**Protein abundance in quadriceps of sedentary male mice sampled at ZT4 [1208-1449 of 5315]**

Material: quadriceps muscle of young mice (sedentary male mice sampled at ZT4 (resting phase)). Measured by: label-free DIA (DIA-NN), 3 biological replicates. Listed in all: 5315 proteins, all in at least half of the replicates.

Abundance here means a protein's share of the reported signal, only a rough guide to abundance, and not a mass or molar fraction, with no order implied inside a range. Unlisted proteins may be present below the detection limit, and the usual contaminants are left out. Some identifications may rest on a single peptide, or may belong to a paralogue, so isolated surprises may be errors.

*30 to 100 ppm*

| symbol | description |
| --- | --- |
| Acacb | Acetyl-CoA carboxylase 2 |
| Arpc4 | Actin-related protein 2/3 complex subunit 4 |
| Arpc5l | Actin-related protein 2/3 complex subunit 5-like protein |
| Atp6v1a | V-type proton ATPase catalytic subunit A |
| Atp6v1e1 | V-type proton ATPase subunit E 1 |
| Blvra | Biliverdin reductase A |
| Capg | Macrophage-capping protein |
| Capn3 | Calpain-3 |
| Cd81 | CD81 antigen |
| Cdv3 | Protein CDV3 |
| Cntfr | Ciliary neurotrophic factor receptor subunit alpha |
| Cops3 | COP9 signalosome complex subunit 3 |
| Cops7a | COP9 signalosome complex subunit 7a |
| Cox17 | Cytochrome c oxidase copper chaperone |
| Cul5 | Cullin-5 |
| Ddx1 | ATP-dependent RNA helicase DDX1 |
| Dglucy | D-glutamate cyclase, mitochondrial |
| Eif1 | SUI1 domain-containing protein |
| Fgg | Fibrinogen gamma chain |
| Fitm2 | Acyl-coenzyme A diphosphatase FITM2 |
| Gpd1l | Glycerol-3-phosphate dehydrogenase 1-like protein |
| Gsr | Glutathione reductase, mitochondrial |
| Homer1 | Homer protein homolog 1 |
| Iars1 | Isoleucine--tRNA ligase, cytoplasmic |
| Iars2 | Isoleucine--tRNA ligase, mitochondrial |
| Ilk | Scaffold protein ILK |
| Limch1 | LIM and calponin homology domains 1 |
| Lmnb1 | Lamin-B1 |
| Map3k20 | Protein kinase domain-containing protein |
| Mapre2 | Microtubule-associated protein RP/EB family member 2 |
| Mapt | Microtubule-associated protein tau |
| Mat2a | S-adenosylmethionine synthase isoform type-2 |
| Mccc1 | Methylcrotonoyl-CoA carboxylase subunit alpha, mitochondrial |
| Me3 | NADP-dependent malic enzyme, mitochondrial |
| Mmut | Methylmalonyl-CoA mutase, mitochondrial |
| Mrpl11 | Large ribosomal subunit protein uL11m |
| Mtch1 | Mitochondrial carrier homolog 1 |
| Mtpn | Myotrophin |
| Mvp | Major vault protein |
| Naxd | ATP-dependent (S)-NAD(P)H-hydrate dehydratase |
| Nceh1 | Neutral cholesterol ester hydrolase 1 |
| Nek7 | Serine/threonine-protein kinase Nek7 |
| Nqo2 | Ribosyldihydronicotinamide dehydrogenase [quinone] |
| Opa1 | Dynamin-type G domain-containing protein |
| Pa2g4 | Proliferation-associated protein 2G4 |
| Pcid2 | PCI domain-containing protein 2 |
| Pdcd6ip | Programmed cell death 6-interacting protein |
| Pdk1 | [Pyruvate dehydrogenase (acetyl-transferring)] kinase isozyme 1, mitochondrial |
| Pgd | 6-phosphogluconate dehydrogenase, decarboxylating |
| Ppif | Peptidyl-prolyl cis-trans isomerase F, mitochondrial |
| Ppm1b | Protein phosphatase 1B |
| Ppp1r14c | Protein phosphatase 1 regulatory subunit 14C |
| Prx | Periaxin |
| Psmd14 | 26S proteasome non-ATPase regulatory subunit 14 |
| Psmd9 | 26S proteasome non-ATPase regulatory subunit 9 |
| Ptges3 | Prostaglandin E synthase 3 |
| Ptgr2 | Prostaglandin reductase 2 |
| Rab1a | Ras-related protein Rab-1A |
| Rnf114 | E3 ubiquitin-protein ligase RNF114 |
| Rpl18a | Large ribosomal subunit protein eL20 |
| Rpl24 | Large ribosomal subunit protein eL24 |
| Rpl35 | Large ribosomal subunit protein uL29 |
| RTRAF | RNA transcription, translation and transport factor protein |
| Sec22b | Vesicle-trafficking protein SEC22b |
| Serpinc1 | Antithrombin-III |
| Slk | non-specific serine/threonine protein kinase |
| Strn3 | Striatin-3 |
| Tagln2 | Transgelin-2 |
| Tfam | Transcription factor A, mitochondrial |
| Timmdc1 | Complex I assembly factor TIMMDC1, mitochondrial |
| Tln1 | Talin-1 |
| Tollip | Toll-interacting protein |
| Tpr | Nucleoprotein TPR |
| Txlnb | Beta-taxilin |
| Ubr4 | E3 ubiquitin-protein ligase UBR4 |

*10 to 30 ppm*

| gene | name |
| --- | --- |
| Abcb9 | ABC-type oligopeptide transporter ABCB9 |
| Abce1 | ATP-binding cassette sub-family E member 1 |
| Acp6 | Lysophosphatidic acid phosphatase type 6 |
| Actg1 | Actin, gamma, cytoplasmic 1 |
| Ak2 | Adenylate kinase 2, mitochondrial |
| Ak3 | GTP:AMP phosphotransferase AK3, mitochondrial |
| Akr1a1 | Aldo-keto reductase family 1 member A1 |
| Alpk3 | Alpha-protein kinase 3 |
| Anp32a | Acidic leucine-rich nuclear phosphoprotein 32 family member A |
| Anxa3 | Annexin A3 |
| Anxa4 | Annexin A4 |
| Ap1b1 | AP-1 complex subunit beta-1 |
| Apoh | Beta-2-glycoprotein 1 |
| Arpc2 | Actin-related protein 2/3 complex subunit 2 |
| Ate1 | Arginyl-tRNA--protein transferase 1 |
| Atg7 | Ubiquitin-like modifier-activating enzyme ATG7 |
| Atp2b1 | Plasma membrane calcium-transporting ATPase 1 |
| Bag5 | BAG family molecular chaperone regulator 5 |
| Bcl2l13 | Bcl-2-like protein 13 |
| Birc6 | Dual E2 ubiquitin-conjugating enzyme/E3 ubiquitin-protein ligase BIRC6 |
| Cab39 | Calcium-binding protein 39 |
| Cars2 | Probable cysteine--tRNA ligase, mitochondrial |
| Cbr4 | 3-oxoacyl-[acyl-carrier-protein] reductase |
| Cdipt | CDP-diacylglycerol--inositol 3-phosphatidyltransferase |
| Cfd | Complement factor D |
| Chchd10 | CHCH domain-containing protein |
| Chordc1 | Cysteine and histidine-rich domain-containing protein 1 |
| Cisd2 | CDGSH iron-sulfur domain-containing protein 2 |
| Cltb | Clathrin light chain |
| Clu | Clusterin |
| Cmpk2 | UMP-CMP kinase 2, mitochondrial |
| Cnpy2 | Protein canopy homolog 2 |
| Cobl | Protein cordon-bleu |
| Comt | Catechol O-methyltransferase |
| Coro6 | Coronin-6 |
| Cpq | Carboxypeptidase Q |
| Cryz | Quinone oxidoreductase |
| Cstb | Cystatin-B |
| Cttn | Src substrate cortactin |
| Cyb5a | Cytochrome b5 |
| D17h6s53e | Uncharacterized protein C6orf47 homolog |
| Dad1 | Dolichyl-diphosphooligosaccharide--protein glycosyltransferase subunit DAD1 |
| Dtna | Dystrobrevin |
| Dync1i2 | Cytoplasmic dynein 1 intermediate chain 2 |
| Ehd4 | EH domain-containing protein 4 |
| Eif2s2 | Eukaryotic translation initiation factor 2 subunit 2 |
| Eif2s3x | Eukaryotic translation initiation factor 2 subunit 3, X-linked |
| Eif3k | Eukaryotic translation initiation factor 3 subunit K |
| Eif3m | Eukaryotic translation initiation factor 3 subunit M |
| Eif5 | Eukaryotic translation initiation factor 5 |
| Enoph1 | Enolase-phosphatase E1 |
| F2 | Prothrombin |
| Fahd2a | Oxaloacetate tautomerase Fahd2a, mitochondrial |
| Fbln1 | Fibulin-1 |
| Fga | Fibrinogen alpha chain |
| Fxn | Frataxin, mitochondrial |
| Gaa | Lysosomal alpha-glucosidase |
| Gfm1 | Elongation factor G, mitochondrial |
| Glrx5 | Glutaredoxin-related protein 5, mitochondrial |
| Gps1 | COP9 signalosome complex subunit 1 |
| Gpx1 | Glutathione peroxidase 1 |
| Grb2 | Growth factor receptor-bound protein 2 |
| Grcc10 | Protein C10 |
| H2-D1 | H-2 class I histocompatibility antigen, D-B alpha chain |
| H2-Q10 | H-2 class I histocompatibility antigen, Q10 alpha chain |
| Hars1 | Histidine--tRNA ligase, cytoplasmic |
| Hcfc1 | Host cell factor 1 |
| Hmga1 | High mobility group protein HMG-I/HMG-Y |
| Hnrnph1 | Heterogeneous nuclear ribonucleoprotein H |
| Hspb3 | Heat shock protein beta-3 |
| Hypk | Huntingtin-interacting protein K |
| Ipo5 | Importin-5 |
| Isoc1 | Isochorismatase domain-containing protein 1 |
| Itgb1 | Integrin beta-1 |
| Jagn1 | Protein jagunal homolog 1 |
| Kpna1 | Importin subunit alpha-5 |
| Ktn1 | Kinectin 1 |
| Lactb | Serine beta-lactamase-like protein LACTB, mitochondrial |
| Lrrc47 | Leucine-rich repeat-containing protein 47 |
| Lrrc59 | Leucine-rich repeat-containing protein 59 |
| Maip1 | m-AAA protease-interacting protein 1, mitochondrial |
| Map2k1 | Dual specificity mitogen-activated protein kinase kinase 1 |
| Map2k3 | Dual specificity mitogen-activated protein kinase kinase 3 |
| Mcpt4 | Mast cell protease 4 |
| Mgst1 | Microsomal glutathione S-transferase 1 |
| Mlec | Malectin |
| Mospd1 | Motile sperm domain-containing protein 1 |
| Mrpl12 | Large ribosomal subunit protein bL12m |
| Mrpl45 | Large ribosomal subunit protein mL45 |
| Mtarc2 | Mitochondrial amidoxime reducing component 2 |
| Mtx2 | Metaxin-2 |
| Mylk | Myosin light chain kinase, smooth muscle |
| Nae1 | NEDD8-activating enzyme E1 regulatory subunit |
| Nfs1 | Cysteine desulfurase |
| Npm1 | Nucleophosmin |
| Nptn | Neuroplastin |
| Nubpl | Iron-sulfur cluster transfer protein NUBPL |
| Nucb1 | Nucleobindin-1 |
| Numa1 | Nuclear mitotic apparatus protein 1 |
| Pafah1b2 | Platelet-activating factor acetylhydrolase IB subunit alpha2 |
| Pcx | Pyruvate carboxylase |
| Pdk4 | [Pyruvate dehydrogenase (acetyl-transferring)] kinase isozyme 4, mitochondrial |
| Pdlim1 | PDZ and LIM domain protein 1 |
| Pfkfb1 | 6-phosphofructo-2-kinase/fructose-2,6-bisphosphatase 1 |
| Pip4p2 | Type 2 phosphatidylinositol 4,5-bisphosphate 4-phosphatase |
| Pmm2 | Phosphomannomutase 2 |
| Pmpca | Mitochondrial-processing peptidase subunit alpha |
| Pmpcb | Mitochondrial-processing peptidase subunit beta |
| Ppa2 | Inorganic pyrophosphatase 2, mitochondrial |
| Ppic | Peptidyl-prolyl cis-trans isomerase C |
| Ppid | Peptidyl-prolyl cis-trans isomerase D |
| Ppp2r2d | Serine/threonine-protein phosphatase 2A 55 kDa regulatory subunit B delta isoform |
| Prkab2 | 5'-AMP-activated protein kinase subunit beta-2 |
| Prxl2a | Peroxiredoxin-like 2A |
| Psma1 | Proteasome subunit alpha type-1 |
| Psmb3 | Proteasome subunit beta type-3 |
| Ptrhd1 | Putative peptidyl-tRNA hydrolase PTRHD1 |
| Q9D8L4 | Ig-like domain-containing protein |
| Rab14 | Ras-related protein Rab-14 |
| Rad23b | UV excision repair protein RAD23 homolog B |
| Rap1a | Ras-related protein Rap-1A |
| Rpl10 | Large ribosomal subunit protein uL16 |
| Rpl21 | Large ribosomal subunit protein eL21 |
| Rpl28 | Large ribosomal subunit protein eL28 |
| Rpl36 | Large ribosomal subunit protein eL36 |
| Rps6 | Small ribosomal subunit protein eS6 |
| RtcA | RNA 3'-terminal phosphate cyclase |
| Rtn4ip1 | NAD(P)H oxidoreductase RTN4IP1, mitochondrial |
| S100a11 | Protein S100-A11 |
| Sbk2 | Serine/threonine-protein kinase SBK2 |
| Sccpdh | Saccharopine dehydrogenase-like oxidoreductase |
| Sco2 | Protein SCO2 homolog, mitochondrial |
| Selenot | Thioredoxin reductase-like selenoprotein T |
| Septin7 | Septin |
| Septin8 | Septin-8 |
| Serpinb1a | Leukocyte elastase inhibitor A |
| Sirt2 | NAD-dependent protein deacetylase sirtuin-2 |
| Slc25a15 | Mitochondrial ornithine transporter 1 |
| Slc25a42 | Mitochondrial coenzyme A transporter SLC25A42 |
| Slc44a2 | Choline transporter-like protein 2 |
| Snx2 | Sorting nexin-2 |
| Snx5 | Sorting nexin-5 |
| Spcs1 | Signal peptidase complex subunit 1 |
| Spg7 | Mitochondrial inner membrane m-AAA protease component paraplegin |
| Spryd4 | SPRY domain-containing protein 4 |
| Srsf2 | Serine/arginine-rich splicing factor 2 |
| Sspn | Sarcospan |
| Ssr1 | Translocon-associated protein subunit alpha |
| Ssr4 | Translocon-associated protein subunit delta |
| Stk24 | Serine/threonine-protein kinase 24 |
| Tardbp | TAR DNA-binding protein 43 |
| Thop1 | Thimet oligopeptidase |
| Thrap3 | Thyroid hormone receptor-associated protein 3 |
| Tmed2 | Transmembrane emp24 domain-containing protein 2 |
| Tmem143 | Transmembrane protein 143 |
| Tmem33 | Transmembrane protein 33 |
| Tmpo | Thymopoietin |
| Tnxb | Tenascin XB |
| Tpm4 | Tropomyosin alpha-4 chain |
| Tpp2 | Tripeptidyl-peptidase 2 |
| Tst | Thiosulfate sulfurtransferase |
| U2af2 | Splicing factor U2AF 65 kDa subunit |
| Uap1l1 | UDP-N-acetylhexosamine pyrophosphorylase-like protein 1 |
| Ubl5 | Ubiquitin-like protein 5 |
| Uchl5 | Ubiquitin carboxyl-terminal hydrolase isozyme L5 |
| Usp47 | Ubiquitin carboxyl-terminal hydrolase 47 |
| Ywhaq | 14-3-3 protein theta |